Cer 24:0;O2

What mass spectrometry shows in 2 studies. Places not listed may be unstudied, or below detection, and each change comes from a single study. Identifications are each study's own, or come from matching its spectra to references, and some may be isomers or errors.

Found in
frontal cortex (Homo sapiens): 1 study
liver (Mus musculus): 1 study
brain (Mus musculus): 1 study

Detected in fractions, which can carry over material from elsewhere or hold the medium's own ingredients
frontal cortex, extracellular vesicles (Homo sapiens): 1 study